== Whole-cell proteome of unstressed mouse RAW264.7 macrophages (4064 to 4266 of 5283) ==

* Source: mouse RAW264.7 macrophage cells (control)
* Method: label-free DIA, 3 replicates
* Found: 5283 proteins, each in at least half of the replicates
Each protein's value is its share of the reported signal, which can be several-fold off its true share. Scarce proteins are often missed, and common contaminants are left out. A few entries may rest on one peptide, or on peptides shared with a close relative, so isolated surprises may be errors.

4064. Lilrb4a Leukocyte immunoglobulin-like receptor subfamily B member 4A [Q64281] | 14 ppm
4065. Mfsd1 Lysosomal dipeptide transporter MFSD1 [Q9DC37] | 14 ppm
4066. Fes Tyrosine-protein kinase Fes/Fps [P16879] | 14 ppm
4067. Mob2 MOB kinase activator 2 [Q8VI63] | 14 ppm
4068. Pum2 Pumilio homolog 2 [Q80U58] | 14 ppm
4069. Mgat4b Alpha-1,3-mannosyl-glycoprotein 4-beta-N-acetylglucosaminyltransferase B [Q812F8] | 14 ppm
4070. Rp2 Protein XRP2 [Q9EPK2] | 14 ppm
4071. Pald1 Paladin [P70261] | 14 ppm
4072. Clptm1l Lipid scramblase CLPTM1L [Q8BXA5] | 14 ppm
4073. Dhx8 ATP-dependent RNA helicase DHX8 [A2A4P0] | 14 ppm
4074. Mnat1 CDK-activating kinase assembly factor MAT1 [P51949] | 14 ppm
4075. Snap47 Synaptosomal-associated protein 47 [Q8R570] | 14 ppm
4076. Ccdc167 Coiled-coil domain-containing protein 167 [Q9D162] | 14 ppm
4077. Ptcd1 Pentatricopeptide repeat-containing protein 1, mitochondrial [Q8C2E4] | 14 ppm
4078. Ntan1 Protein N-terminal asparagine amidohydrolase [Q64311] | 14 ppm
4079. Rft1 Man(5)GlcNAc(2)-PP-dolichol translocation protein RFT1 [Q8C3B8] | 14 ppm
4080. Chd1 Chromodomain-helicase-DNA-binding protein 1 [P40201] | 14 ppm
4081. Nck1 SH2/SH3 adapter protein Nck1 [Q99M51] | 14 ppm
4082. Slc9a6 Sodium/hydrogen exchanger 6 [A1L3P4] | 14 ppm
4083. Rbm33 RNA-binding protein 33 [Q9CXK9] | 14 ppm
4084. Mtres1 Mitochondrial transcription rescue factor 1 [Q9CQF4] | 14 ppm
4085. Phf14 PHD finger protein 14 [Q9D4H9] | 14 ppm
4086. Ccdc127 Coiled-coil domain-containing protein 127 [Q3TC33] | 14 ppm
4087. Mvb12a Multivesicular body subunit 12A [Q78HU3] | 14 ppm
4088. Cetn3 Centrin-3 [O35648] | 14 ppm
4089. Tmed3 Transmembrane emp24 domain-containing protein 3 [Q78IS1] | 14 ppm
4090. Unc45a Protein unc-45 homolog A [Q99KD5] | 14 ppm
4091. Mindy3 Ubiquitin carboxyl-terminal hydrolase MINDY-3 [Q9CV28] | 14 ppm
4092. Abcb6 ATP-binding cassette sub-family B member 6 [Q9DC29] | 14 ppm
4093. Gatc Glutamyl-tRNA(Gln) amidotransferase subunit C, mitochondrial [Q8CBY0] | 14 ppm
4094. Fli1 Friend leukemia integration 1 transcription factor [P26323] | 14 ppm
4095. Ppp1r12c Protein phosphatase 1 regulatory subunit 12C [Q3UMT1] | 14 ppm
4096. Dmap1 DNA methyltransferase 1-associated protein 1 [Q9JI44] | 14 ppm
4097. Dok1 Docking protein 1 [P97465] | 14 ppm
4098. Tmco6 Transmembrane and coiled-coil domain-containing protein 6 [Q8BQX5] | 14 ppm
4099. Mien1 Migration and invasion enhancer 1 [Q9CQ86] | 14 ppm
4100. Ptpro Receptor-type tyrosine-protein phosphatase O [E9Q612] | 14 ppm
4101. Mlf2 Myeloid leukemia factor 2 [Q99KX1] | 14 ppm
4102. Nkap NF-kappa-B-activating protein [Q9D0F4] | 14 ppm
4103. Plscr3 Phospholipid scramblase 3 [Q9JIZ9] | 14 ppm
4104. Fam76b Protein FAM76B [Q80XP8] | 14 ppm
4105. Ppm1b Protein phosphatase 1B [P36993] | 14 ppm
4106. Cxxc1 CXXC-type zinc finger protein 1 [Q9CWW7] | 14 ppm
4107. Itpr1 Inositol 1,4,5-trisphosphate-gated calcium channel ITPR1 [P11881] | 14 ppm
4108. Tmem126a Transmembrane protein 126A [Q9D8Y1] | 14 ppm
4109. Mrm1 rRNA methyltransferase 1, mitochondrial [Q99J25] | 14 ppm
4110. Herc2 E3 ubiquitin-protein ligase HERC2 [Q4U2R1] | 14 ppm
4111. Smpd1 Sphingomyelin phosphodiesterase [Q04519] | 14 ppm
4112. Zyx Zyxin [Q62523] | 14 ppm
4113. Dido1 Death-inducer obliterator 1 [Q8C9B9] | 14 ppm
4114. S100a1 Protein S100-A1 [P56565] | 14 ppm
4115. Hmgcs1 Hydroxymethylglutaryl-CoA synthase, cytoplasmic [Q8JZK9] | 14 ppm
4116. Znf800 Zinc finger protein 800 [Q0VEE6] | 14 ppm
4117. Smdt1 Essential MCU regulator, mitochondrial [Q9DB10] | 14 ppm
4118. Cdkn1b Cyclin-dependent kinase inhibitor 1B [P46414] | 14 ppm
4119. Lrrc75a Leucine-rich repeat-containing protein 75A [Q7TSF4] | 14 ppm
4120. Tor1a Torsin-1A [Q9ER39] | 13 ppm
4121. Gtf2h2 General transcription factor IIH subunit 2 [Q9JIB4] | 13 ppm
4122. Ube2b Ubiquitin-conjugating enzyme E2 B [P63147] | 13 ppm
4123. Mto1 5-taurinomethyluridine-[tRNA] synthase subunit MTO1, mitochondrial [Q923Z3] | 13 ppm
4124. Cc2d1a Coiled-coil and C2 domain-containing protein 1A [Q8K1A6] | 13 ppm
4125. Trmu Mitochondrial tRNA-specific 2-thiouridylase 1 [Q9DAT5] | 13 ppm
4126. Ylpm1 YLP motif-containing protein 1 [Q9R0I7] | 13 ppm
4127. Bst2 Bone marrow stromal antigen 2 [Q8R2Q8] | 13 ppm
4128. Crtc3 CREB-regulated transcription coactivator 3 [Q91X84] | 13 ppm
4129. Sfr1 Swi5-dependent recombination DNA repair protein 1 homolog [Q8BP27] | 13 ppm
4130. Mospd2 Motile sperm domain-containing protein 2 [Q9CWP6] | 13 ppm
4131. Esf1 ESF1 homolog [Q3V1V3] | 13 ppm
4132. Fxn Frataxin, mitochondrial [O35943] | 13 ppm
4133. Gstz1 Maleylacetoacetate isomerase [Q9WVL0] | 13 ppm
4134. Elmo2 Engulfment and cell motility protein 2 [Q8BHL5] | 13 ppm
4135. Itpk1 Inositol-tetrakisphosphate 1-kinase [Q8BYN3] | 13 ppm
4136. Abhd12 Lysophosphatidylserine lipase ABHD12 [Q99LR1] | 13 ppm
4137. Mib1 E3 ubiquitin-protein ligase MIB1 [Q80SY4] | 13 ppm
4138. Peak1 Inactive tyrosine-protein kinase PEAK1 [Q69Z38] | 13 ppm
4139. Cactin Splicing factor Cactin [Q9CS00] | 13 ppm
4140. Exoc5 Exocyst complex component 5 [Q3TPX4] | 13 ppm
4141. Gcdh Glutaryl-CoA dehydrogenase, mitochondrial [Q60759] | 13 ppm
4142. Ormdl2 ORM1-like protein 2 [Q9CQZ0] | 13 ppm
4143. Riok3 Serine/threonine-protein kinase RIO3 [Q9DBU3] | 13 ppm
4144. Tmem115 Transmembrane protein 115 [Q9WUH1] | 13 ppm
4145. Ogfod1 Prolyl 3-hydroxylase OGFOD1 [Q3U0K8] | 13 ppm
4146. Ascc1 Activating signal cointegrator 1 complex subunit 1 [Q9D8Z1] | 13 ppm
4147. Med23 Mediator of RNA polymerase II transcription subunit 23 [Q80YQ2] | 13 ppm
4148. Raet1b Retinoic acid early-inducible protein 1-beta [O08603] | 13 ppm
4149. Tex264 Testis-expressed protein 264 homolog [E9Q137] | 13 ppm
4150. Ctcf Transcriptional repressor CTCF [Q61164] | 13 ppm
4151. Tbc1d9b TBC1 domain family member 9B [Q5SVR0] | 13 ppm
4152. Isoc2a Isochorismatase domain-containing protein 2A [P85094] | 13 ppm
4153. Apobec1 C->U-editing enzyme APOBEC-1 [P51908] | 13 ppm
4154. Pex39 Peroxisomal biogenesis factor 39 [Q9D727] | 13 ppm
4155. Kti12 Protein KTI12 homolog [Q9D1R2] | 13 ppm
4156. Elp4 Elongator complex protein 4 [Q9ER73] | 13 ppm
4157. Zdhhc6 Palmitoyltransferase ZDHHC6 [Q9CPV7] | 13 ppm
4158. Dock5 Dedicator of cytokinesis protein 5 [B2RY04] | 13 ppm
4159. Smyd3 Histone-lysine N-methyltransferase SMYD3 [Q9CWR2] | 13 ppm
4160. Chd1l Chromodomain-helicase-DNA-binding protein 1-like [Q9CXF7] | 13 ppm
4161. Mbp Myelin basic protein [P04370] | 13 ppm
4162. Dus2 tRNA-dihydrouridine(20) synthase [NAD(P)+]-like [Q9D7B1] | 13 ppm
4163. Rpp25l Ribonuclease P protein subunit p25-like protein [Q99JH1] | 13 ppm
4164. Gda Guanine deaminase [Q9R111] | 13 ppm
4165. Stat2 Signal transducer and activator of transcription 2 [Q9WVL2] | 13 ppm
4166. Sfswap Splicing factor, suppressor of white-apricot homolog [Q3USH5] | 13 ppm
4167. Elovl1 Very long chain fatty acid elongase 1 [Q9JLJ5] | 13 ppm
4168. Setd6 N-lysine methyltransferase SETD6 [Q9CWY3] | 13 ppm
4169. Wwox WW domain-containing oxidoreductase [Q91WL8] | 13 ppm
4170. Rsrc1 Serine/Arginine-related protein 53 [Q9DBU6] | 13 ppm
4171. Tmem192 Transmembrane protein 192 [Q9CXT7] | 13 ppm
4172. Ints6 Integrator complex subunit 6 [Q6PCM2] | 13 ppm
4173. Zc3h4 Zinc finger CCCH domain-containing protein 4 [Q6ZPZ3] | 13 ppm
4174. Rtf2 Replication termination factor 2 [Q99K95] | 13 ppm
4175. Fahd2a Oxaloacetate tautomerase Fahd2a, mitochondrial [Q3TC72] | 13 ppm
4176. Rimoc1 RAB7A-interacting MON1-CCZ1 complex subunit 1 [Q8BR90] | 13 ppm
4177. Eif1b Eukaryotic translation initiation factor 1b [Q9CXU9] | 13 ppm
4178. Slc31a1 High affinity copper uptake protein 1 [Q8K211] | 13 ppm
4179. Gde1 Glycerophosphodiester phosphodiesterase 1 [Q9JL56] | 13 ppm
4180. Bag3 BAG family molecular chaperone regulator 3 [Q9JLV1] | 13 ppm
4181. Uap1 UDP-N-acetylhexosamine pyrophosphorylase [Q91YN5] | 13 ppm
4182. Zc3h10 Zinc finger CCCH domain-containing protein 10 [Q8R205] | 13 ppm
4183. Lemd3 Inner nuclear membrane protein Man1 [Q9WU40] | 13 ppm
4184. Cfap36 Cilia- and flagella-associated protein 36 [Q8C6E0] | 13 ppm
4185. Map3k4 Mitogen-activated protein kinase kinase kinase 4 [O08648] | 13 ppm
4186. Nhlrc2 NHL repeat-containing protein 2 [Q8BZW8] | 13 ppm
4187. Thtpa Thiamine-triphosphatase [Q8JZL3] | 13 ppm
4188. Ptpra Receptor-type tyrosine-protein phosphatase alpha [P18052] | 13 ppm
4189. Cert1 Ceramide transfer protein [Q9EQG9] | 13 ppm
4190. Incenp Inner centromere protein [Q9WU62] | 13 ppm
4191. Smg1 Serine/threonine-protein kinase SMG1 [Q8BKX6] | 13 ppm
4192. Nrbp1 Nuclear receptor-binding protein [Q99J45] | 13 ppm
4193. Slc25a40 Mitochondrial glutathione transporter SLC25A40 [Q8BGP6] | 13 ppm
4194. Wrnip1 ATPase WRNIP1 [Q91XU0] | 13 ppm
4195. Rdh13 Retinol dehydrogenase 13 [Q8CEE7] | 13 ppm
4196. Tm9sf1 Transmembrane 9 superfamily member 1 [Q9DBU0] | 13 ppm
4197. Emilin2 EMILIN-2 [Q8K482] | 13 ppm
4198. Dicer1 Endoribonuclease Dicer [Q8R418] | 13 ppm
4199. Uckl1 Uridine-cytidine kinase-like 1 [Q91YL3] | 13 ppm
4200. Cetn2 Centrin-2 [Q9R1K9] | 13 ppm
4201. Rad51b DNA repair protein RAD51 homolog 2 [O35719] | 13 ppm
4202. Lpcat4 Lysophospholipid acyltransferase LPCAT4 [Q6NVG1] | 13 ppm
4203. Mkrn2 E3 ubiquitin-protein ligase makorin-2 [Q9ERV1] | 13 ppm
4204. Fastkd2 FAST kinase domain-containing protein 2, mitochondrial [Q922E6] | 13 ppm
4205. Tjp2 Tight junction protein 2 [Q9Z0U1] | 13 ppm
4206. Tnfaip2 Tumor necrosis factor alpha-induced protein 2 [Q61333] | 13 ppm
4207. Wls Protein wntless homolog [Q6DID7] | 13 ppm
4208. Pole4 DNA polymerase epsilon subunit 4 [Q9CQ36] | 13 ppm
4209. Dap Death-associated protein 1 [Q91XC8] | 13 ppm
4210. Uri1 Unconventional prefoldin RPB5 interactor [Q3TLD5] | 13 ppm
4211. Camk2d Calcium/calmodulin-dependent protein kinase type II subunit delta [Q6PHZ2] | 13 ppm
4212. Mfn1 Mitofusin-1 [Q811U4] | 13 ppm
4213. Frmd8 FERM domain-containing protein 8 [Q3UFK8] | 13 ppm
4214. Gtpbp2 GTP-binding protein 2 [Q3UJK4] | 13 ppm
4215. Abcb8 Mitochondrial potassium channel ATP-binding subunit [Q9CXJ4] | 13 ppm
4216. Kdm3b Lysine-specific demethylase 3B [Q6ZPY7] | 13 ppm
4217. Dnajc5 DnaJ homolog subfamily C member 5 [P60904] | 13 ppm
4218. Srfbp1 Serum response factor-binding protein 1 [Q9CZ91] | 13 ppm
4219. Wdr76 WD repeat-containing protein 76 [A6PWY4] | 13 ppm
4220. Mphosph6 M-phase phosphoprotein 6 [Q9D1Q1] | 13 ppm
4221. Nbn Nibrin [Q9R207] | 13 ppm
4222. Paxbp1 PAX3- and PAX7-binding protein 1 [P58501] | 13 ppm
4223. Slc12a2 Solute carrier family 12 member 2 [P55012] | 13 ppm
4224. Wdr13 WD repeat-containing protein 13 [Q91V09] | 13 ppm
4225. Wwp2 NEDD4-like E3 ubiquitin-protein ligase WWP2 [Q9DBH0] | 13 ppm
4226. Spty2d1 Protein SPT2 homolog [Q68FG3] | 13 ppm
4227. Dnajb14 DnaJ homolog subfamily B member 14 [Q149L6] | 13 ppm
4228. Rpusd2 Pseudouridylate synthase RPUSD2 [Q149F1] | 13 ppm
4229. Inpp1 Inositol polyphosphate 1-phosphatase [P49442] | 13 ppm
4230. Eml3 Echinoderm microtubule-associated protein-like 3 [Q8VC03] | 13 ppm
4231. Dhrs13 Dehydrogenase/reductase SDR family member 13 [Q5SS80] | 13 ppm
4232. Nemp1 Nuclear envelope integral membrane protein 1 [Q6ZQE4] | 13 ppm
4233. Usp28 Ubiquitin carboxyl-terminal hydrolase 28 [Q5I043] | 13 ppm
4234. Custos Protein CUSTOS [Q3UY34] | 13 ppm
4235. Wdr7 WD repeat-containing protein 7 [Q920I9] | 13 ppm
4236. Ttc5 Tetratricopeptide repeat protein 5 [Q99LG4] | 13 ppm
4237. Mea1 Male-enhanced antigen 1 [Q64327] | 13 ppm
4238. Fibp Acidic fibroblast growth factor intracellular-binding protein [Q9JI19] | 13 ppm
4239. Cd36 Platelet glycoprotein 4 [Q08857] | 13 ppm
4240. Cnot6l CCR4-NOT transcription complex subunit 6-like [Q8VEG6] | 13 ppm
4241. Chek2 Serine/threonine-protein kinase Chk2 [Q9Z265] | 13 ppm
4242. Mars2 Methionine--tRNA ligase, mitochondrial [Q499X9] | 13 ppm
4243. Tut7 Terminal uridylyltransferase 7 [Q5BLK4] | 12 ppm
4244. Nsmce3 Non-structural maintenance of chromosomes element 3 homolog [Q9CPR8] | 12 ppm
4245. Mark3 MAP/microtubule affinity-regulating kinase 3 [Q03141] | 12 ppm
4246. Polr1d DNA-directed RNA polymerases I and III subunit RPAC2 [P97304] | 12 ppm
4247. Vps50 Syndetin [Q8CI71] | 12 ppm
4248. Ubr1 E3 ubiquitin-protein ligase UBR1 [O70481] | 12 ppm
4249. Rufy3 Protein RUFY3 [Q9D394] | 12 ppm
4250. Smg8 Nonsense-mediated mRNA decay factor SMG8 [Q8VE18] | 12 ppm
4251. Notch2 Neurogenic locus notch homolog protein 2 [O35516] | 12 ppm
4252. Hsdl1 Inactive hydroxysteroid dehydrogenase-like protein 1 [Q8BTX9] | 12 ppm
4253. Nip7 60S ribosome subunit biogenesis protein NIP7 homolog [Q9CXK8] | 12 ppm
4254. Exoc6 Exocyst complex component 6 [Q8R313] | 12 ppm
4255. Gemin2 Gem-associated protein 2 [Q9CQQ4] | 12 ppm
4256. Syap1 Synapse-associated protein 1 [Q9D5V6] | 12 ppm
4257. Med29 Mediator of RNA polymerase II transcription subunit 29 [Q9DB91] | 12 ppm
4258. Cenpc Centromere protein C [P49452] | 12 ppm
4259. Erlec1 Endoplasmic reticulum lectin 1 [Q8VEH8] | 12 ppm
4260. Cog8 Conserved oligomeric Golgi complex subunit 8 [Q9JJA2] | 12 ppm
4261. Minpp1 Multiple inositol polyphosphate phosphatase 1 [Q9Z2L6] | 12 ppm
4262. Becn1 Beclin-1 [O88597] | 12 ppm
4263. Polr3c DNA-directed RNA polymerase III subunit RPC3 [Q9D483] | 12 ppm
4264. Slc33a1 Acetyl-coenzyme A transporter 1 [Q99J27] | 12 ppm
4265. Rlim E3 ubiquitin-protein ligase RLIM [Q9WTV7] | 12 ppm
4266. Gosr1 Golgi SNAP receptor complex member 1 [O88630] | 12 ppm